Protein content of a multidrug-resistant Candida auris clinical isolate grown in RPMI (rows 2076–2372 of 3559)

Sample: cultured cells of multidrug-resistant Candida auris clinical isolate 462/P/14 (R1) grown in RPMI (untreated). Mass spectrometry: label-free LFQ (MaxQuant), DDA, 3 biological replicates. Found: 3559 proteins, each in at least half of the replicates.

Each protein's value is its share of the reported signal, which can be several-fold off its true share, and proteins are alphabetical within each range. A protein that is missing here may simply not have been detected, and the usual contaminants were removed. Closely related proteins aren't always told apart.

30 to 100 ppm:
ALG14 (UDP-N-acetylglucosamine transferase subunit ALG14); B9J08_000093 (EF-hand domain-containing protein); B9J08_000105 (Nudix hydrolase domain-containing protein); B9J08_000106 (Mitochondrial ATPase complex subunit ATP10); B9J08_000109 (Uncharacterized protein); B9J08_000111 (AAA+ ATPase domain-containing protein); B9J08_000135 (Pre-mRNA-splicing factor 18); B9J08_000156 (54S ribosomal protein L31, mitochondrial); B9J08_000177 (WD_REPEATS_REGION domain-containing protein); B9J08_000272 (AP complex subunit sigma); B9J08_000288 (Protein kinase C); B9J08_000300 (Uncharacterized protein); B9J08_000310 (Uncharacterized protein); B9J08_000343 (Thioredoxin-like_fold domain-containing protein); B9J08_000347 (MFS domain-containing protein); B9J08_000359 (Vacuolar protein sorting 55); B9J08_000374 (SMI1_KNR4 domain-containing protein); B9J08_000377 (Aminoacyl-tRNA hydrolase); B9J08_000410 (TLDc domain-containing protein); B9J08_000419 (Electron transfer flavoprotein-ubiquinone oxidoreductase); B9J08_000437 (Ubiquitin-conjugating enzyme E2 13); B9J08_000449 (Amino acid permease/ SLC12A domain-containing protein); B9J08_000481 (Uncharacterized protein); B9J08_000494 (SPX domain-containing protein).
B9J08_000510 (DH domain-containing protein); B9J08_000513 (HECT-type E3 ubiquitin transferase); B9J08_000527 (Vacuolar protein-sorting-associated protein 46); B9J08_000531 (COMPASS component SDC1); B9J08_000538 (N-acetyltransferase domain-containing protein); B9J08_000561 (WH1 domain-containing protein); B9J08_000571 (Uncharacterized protein); B9J08_000584 (Arf-GAP domain-containing protein); B9J08_000631 (Exocyst complex component Sec10); B9J08_000651 (Actin-related protein 8); B9J08_000668 (Thiamine pyrophosphokinase); B9J08_000682 (Glyoxalase II); B9J08_000699 (U3 small nucleolar ribonucleoprotein IMP3); B9J08_000700 (Uncharacterized protein); B9J08_000729 (Serine/threonine-protein kinase SCH9); B9J08_000730 (Uncharacterized protein); B9J08_000737 (Mannosyltransferase); B9J08_000739 (Mitochondrial import inner membrane translocase subunit TIM54); B9J08_000747 (Bola-like protein); B9J08_000752 (Histone deacetylase); B9J08_000807 (Uncharacterized protein); B9J08_000809 (DUF1892 domain-containing protein); B9J08_000822 (Uncharacterized protein); B9J08_000872 (Component of oligomeric Golgi complex 4).
B9J08_000879 (GRIP domain-containing protein); B9J08_000880 (Replication factor C subunit 1); B9J08_000884 (Proteasome assembly chaperone 3); B9J08_000889 (Hikeshi-like domain-containing protein); B9J08_000903 (Aa_trans domain-containing protein); B9J08_000929 (Uncharacterized protein); B9J08_000953 (EKC/KEOPS complex subunit GON7); B9J08_000954 (Uncharacterized protein); B9J08_000962 (Uncharacterized protein); B9J08_000966 (Uncharacterized protein); B9J08_000971 (NUP214 domain-containing protein); B9J08_000984 (non-specific serine/threonine protein kinase); B9J08_001047 (DNA-directed RNA polymerase II subunit rpb7); B9J08_001051 (UBA domain-containing protein); B9J08_001077 (RRM domain-containing protein); B9J08_001111 (IFRD domain-containing protein); B9J08_001160 (PRK domain-containing protein); B9J08_001171 (PKS_ER domain-containing protein); B9J08_001195 (Uncharacterized protein); B9J08_001205 (4-methyl-5-beta-hydroxyethylthiazole kinase); B9J08_001238 (dTMP kinase); B9J08_001239 (ApbA_C domain-containing protein); B9J08_001284 (Uncharacterized protein); B9J08_001295 (Endonuclease).
B9J08_001300 (Response regulatory domain-containing protein); B9J08_001316 (Uncharacterized protein); B9J08_001330 (6-hydroxymethyl-7,8-dihydropterin pyrophosphokinase); B9J08_001347 (Rho-GAP domain-containing protein); B9J08_001376 (Xpo1 domain-containing protein); B9J08_001377 (Brix domain-containing protein); B9J08_001384 (SBDS family rRNA metabolism protein); B9J08_001402 (M20_dimer domain-containing protein); B9J08_001404 (ABC1 atypical kinase-like domain-containing protein); B9J08_001457 (F-box domain-containing protein); B9J08_001465 (Phosphatidic acid phosphatase type 2/haloperoxidase domain-containing protein); B9J08_001487 (Major facilitator superfamily (MFS) profile domain-containing protein); B9J08_001502 (bVLRF1 domain-containing protein); B9J08_001554 (Derlin); B9J08_001568 (Uncharacterized protein); B9J08_001586 (Component of oligomeric Golgi complex 3); B9J08_001614 (5/3-nucleotidase SurE); B9J08_001615 (Peroxin-3); B9J08_001627 (VPS9 domain-containing protein); B9J08_001651 (Casein kinase II subunit beta); B9J08_001669 (Uncharacterized protein); B9J08_001672 (Amino acid permease/ SLC12A domain-containing protein); B9J08_001676 (Uncharacterized protein); B9J08_001697 (protein-serine/threonine phosphatase).
B9J08_001698 (Glycosyl hydrolase family 32 N-terminal domain-containing protein); B9J08_001705 (GPI transamidase component PIG-S); B9J08_001728 (Endoplasmic reticulum-Golgi intermediate compartment protein); B9J08_001751 (Uncharacterized protein); B9J08_001754 (TIP120 domain-containing protein); B9J08_001778 (DUF4484 domain-containing protein); B9J08_001797 (Tyrosine--tRNA ligase); B9J08_001808 (PX domain-containing protein); B9J08_001827 (Pyridoxal kinase); B9J08_001873 (Glyco_transf_20 domain-containing protein); B9J08_001876 (Alpha-ribazole phosphatase); B9J08_001899 (Multi drug resistance-associated protein); B9J08_001909 (Nuclear protein localization protein 4); B9J08_001934 (Shikimate_dh_N domain-containing protein); B9J08_001957 (Uncharacterized protein); B9J08_001978 (Uncharacterized protein); B9J08_002009 (CP-type G domain-containing protein); B9J08_002011 (Thiol-specific monooxygenase); B9J08_002050 (EKC/KEOPS complex subunit CGI121); B9J08_002068 (AMPKBI domain-containing protein); B9J08_002089 (DAO domain-containing protein); B9J08_002101 (Uncharacterized protein); B9J08_002114 (Histidinol-phosphatase); B9J08_002122 (Uncharacterized protein).
B9J08_002147 (Sec1 family protein); B9J08_002149 (Peptidase A1 domain-containing protein); B9J08_002160 (Ubiquitin carboxyl-terminal hydrolase); B9J08_002165 (Uncharacterized protein); B9J08_002194 (V-SNARE coiled-coil homology domain-containing protein); B9J08_002233 (Aminopeptidase); B9J08_002243 (Uncharacterized protein); B9J08_002253 (RRM domain-containing protein); B9J08_002260 (Uncharacterized protein); B9J08_002267 (Uncharacterized protein); B9J08_002287 (Tr-type G domain-containing protein); B9J08_002334 (Uncharacterized protein); B9J08_002357 (Altered inheritance of mitochondria protein 24, mitochondrial); B9J08_002364 (Presequence translocated-associated motor subunit PAM17); B9J08_002380 (Protein PBN1); B9J08_002433 (Polyprenol reductase); B9J08_002464 (Uncharacterized protein); B9J08_002483 (RNA helicase); B9J08_002496 (Protein kinase domain-containing protein); B9J08_002520 (J domain-containing protein); B9J08_002521 (DNA topoisomerase 2); B9J08_002523 (Uncharacterized protein); B9J08_002534 (PlsC domain-containing protein); B9J08_002588 (Protein PNS1).
B9J08_002598 (DUF1640 domain-containing protein); B9J08_002614 (Uncharacterized protein); B9J08_002615 (Bms1-type G domain-containing protein); B9J08_002635 (Uncharacterized protein); B9J08_002646 (MFS domain-containing protein); B9J08_002667 (Nucleoporin); B9J08_002690 (D-ser_dehydrat domain-containing protein); B9J08_002708 (Homoserine O-acetyltransferase); B9J08_002713 (Peroxisomal membrane protein 4); B9J08_002745 (SURF1-like protein); B9J08_002754 (Uncharacterized protein); B9J08_002775 (Uncharacterized protein); B9J08_002795 (Major facilitator superfamily (MFS) profile domain-containing protein); B9J08_002837 (Transcriptional coactivator p15 (PC4) C-terminal domain-containing protein); B9J08_002878 (Phenazine biosynthesis protein PhzF family); B9J08_002898 (Uncharacterized protein); B9J08_002905 (ATPase expression protein 2, mitochondrial); B9J08_002907 (Ribosomal RNA-processing protein 1); B9J08_002955 (Vacuolar protein sorting-associated protein 35); B9J08_002998 (LAA1-like C-terminal TPR repeats domain-containing protein); B9J08_003026 (Delta(14)-sterol reductase); B9J08_003077 (Ubiquitin fusion degradation protein 1); B9J08_003082 (Ribosomal RNA-processing protein 7); B9J08_003092 (Alpha-1,2-mannosyltransferase).
B9J08_003174 (Uncharacterized protein); B9J08_003178 (Conserved oligomeric Golgi complex subunit 6); B9J08_003195 (DUF1752 domain-containing protein); B9J08_003264 (RNA-binding protein VTS1); B9J08_003265 (Phosphodiesterase); B9J08_003282 (Exonuclease domain-containing protein); B9J08_003312 (peptidylprolyl isomerase); B9J08_003314 (SCP domain-containing protein); B9J08_003335 (Uncharacterized protein); B9J08_003358 (CinA domain-containing protein); B9J08_003379 (Elongin-C); B9J08_003408 (Alcohol acetyltransferase); B9J08_003412 (TBP-associated factor 12); B9J08_003468 (Uncharacterized protein); B9J08_003471 (Bud site selection protein RAX2); B9J08_003485 (tRNA (guanine(26)-N(2))-dimethyltransferase); B9J08_003558 (Dopa 4,5-dioxygenase); B9J08_003562 (Uncharacterized protein); B9J08_003572 (Vanadate resistance protein); B9J08_003604 (Protein kinase domain-containing protein); B9J08_003614 (Alcohol dehydrogenase 2); B9J08_003621 (Lysophospholipase); B9J08_003630 (Mediator of RNA polymerase II transcription subunit 1); B9J08_003663 (Uncharacterized protein).
B9J08_003699 (Uncharacterized protein); B9J08_003700 (Raptor_N domain-containing protein); B9J08_003703 (Sulfite efflux pump SSU1); B9J08_003748 (RNA helicase); B9J08_003780 (DNA-directed RNA polymerase subunit); B9J08_003795 (ATP-dependent RNA helicase DOB1); B9J08_003796 (Rab-GAP TBC domain-containing protein); B9J08_003820 (FCP1 homology domain-containing protein); B9J08_003823 (DUF292-domain-containing protein); B9J08_003832 (Uncharacterized protein); B9J08_003869 (Superoxide dismutase 1 copper chaperone); B9J08_003920 (Non-specific serine/threonine protein kinase); B9J08_003977 (Succinate dehydrogenase [ubiquinone] cytochrome b small subunit); B9J08_003982 (Succinate dehydrogenase assembly factor 4, mitochondrial); B9J08_004009 (Ribonuclease Z); B9J08_004024 (Nuclear transport factor 2); B9J08_004150 (Chitin synthase); B9J08_004197 (ribose-phosphate diphosphokinase); B9J08_004201 (Trafficking protein particle complex subunit 11 domain-containing protein); B9J08_004219 (Ribosome biogenesis protein NSA1); B9J08_004277 (Uncharacterized protein); B9J08_004350 (Uncharacterized protein); B9J08_004397 (Type 2A phosphatase activator TIP41); B9J08_004398 (Uncharacterized protein).
B9J08_004399 (Protein YIP); B9J08_004401 (Bromo domain-containing protein); B9J08_004405 (CTLH domain-containing protein); B9J08_004409 (Rhodanese domain-containing protein); B9J08_004411 (ENTH domain-containing protein); B9J08_004423 (Translation machinery-associated protein 22); B9J08_004439 (Peroxin-7); B9J08_004456 (Bud emergence protein 1); B9J08_004467 (Aldo_ket_red domain-containing protein); B9J08_004476 (Uncharacterized protein); B9J08_004480 (Protein kinase domain-containing protein); B9J08_004484 (Uncharacterized protein); B9J08_004486 (Large ribosomal subunit protein mL54); B9J08_004487 (Dilute domain-containing protein); B9J08_004502 (U3 small nucleolar RNA-associated protein 14); B9J08_004534 (Uncharacterized protein); B9J08_004566 (U3 small nucleolar RNA-associated protein 25); B9J08_004590 (Uncharacterized protein); B9J08_004619 (Transcription elongation factor S-II); B9J08_004650 (Mannosyltransferase); B9J08_004671 (FAD-binding FR-type domain-containing protein); B9J08_004706 (Protoheme IX farnesyltransferase, mitochondrial); B9J08_004723 (Uncharacterized protein); B9J08_004766 (Phospholipid-transporting ATPase).
B9J08_004782 (Cullin family profile domain-containing protein); B9J08_004824 (Arf-GAP domain-containing protein); B9J08_004845 (BTP domain-containing protein); B9J08_004854 (Xaa-Pro aminopeptidase P); B9J08_004902 (Rho-GAP domain-containing protein); B9J08_004904 (Uncharacterized protein); B9J08_004922 (Uncharacterized protein); B9J08_004982 (SEC14 homolog 3); B9J08_005001 (Altered inheritance rate of mitochondria protein 29); B9J08_005010 (DNA-directed RNA polymerases I and III subunit RPAC1); B9J08_005029 (Early meiotic induction protein 1); B9J08_005031 (Utp12 domain-containing protein); B9J08_005039 (1-(5-phosphoribosyl)-5-[(5-phosphoribosylamino)methylideneamino] imidazole-4-carboxamide isomerase); B9J08_005051 (Jacalin-type lectin domain-containing protein); B9J08_005059 (Cytokin_check_N domain-containing protein); B9J08_005069 (Ribosomal RNA-processing protein 8); B9J08_005077 (Chitin synthase); B9J08_005086 (Phosphoribulokinase/uridine kinase domain-containing protein); B9J08_005088 (Peptide hydrolase); B9J08_005095 (Golgi SNAP receptor complex member 1); B9J08_005110 (DNA-directed RNA polymerase subunit beta); B9J08_005137 (Cyclin N-terminal domain-containing protein); B9J08_005143 (Phospholipid/glycerol acyltransferase domain-containing protein); B9J08_005154 (Uncharacterized protein).
B9J08_005158 (Carbohydrate kinase PfkB domain-containing protein); B9J08_005174 (Uncharacterized protein); B9J08_005178 (Inosine/uridine-preferring nucleoside hydrolase domain-containing protein); B9J08_005198 (RGS domain-containing protein); B9J08_005218 (p-aminobenzoic acid synthase); B9J08_005238 (5/3-nucleotidase SurE); B9J08_005242 (RFX-type winged-helix domain-containing protein); B9J08_005263 (PH domain-containing protein); B9J08_005301 (WD_REPEATS_REGION domain-containing protein); B9J08_005310 (DNA_MISMATCH_REPAIR_2 domain-containing protein); B9J08_005348 (Transmembrane 9 superfamily member); B9J08_005366 (Actin-related protein 5); B9J08_005398 (General transcription and DNA repair factor IIH subunit TFB4); B9J08_005407 (HAD phosphatase, family IIIA); B9J08_005415 (Sorting nexin MVP1); B9J08_005419 (Uncharacterized protein); B9J08_005426 (WD_REPEATS_REGION domain-containing protein); B9J08_005452 (Uncharacterized protein); B9J08_005500 (CID domain-containing protein); B9J08_005508 (Nuclear pore complex protein Nup85); B9J08_005514 (t-SNARE coiled-coil homology domain-containing protein); B9J08_005523 (Pyrophosphate phospho-hydrolase); B9J08_005525 (Mevalonate kinase); B9J08_005531 (Protein farnesyltransferase/geranylgeranyltransferase type-1 subunit alpha).
B9J08_005555 (Arrestin_N domain-containing protein); B9J08_005578 (FGGY_N domain-containing protein); BNA4 (Kynurenine 3-monooxygenase); EFM4 (Protein-lysine N-methyltransferase EFM4); EFM7 (Protein N-terminal and lysine N-methyltransferase EFM7); MDE1 (Methylthioribulose-1-phosphate dehydratase); MED8 (Mediator of RNA polymerase II transcription subunit 8); SPB1 (AdoMet-dependent rRNA methyltransferase SPB1); URM1 (Ubiquitin-related modifier 1).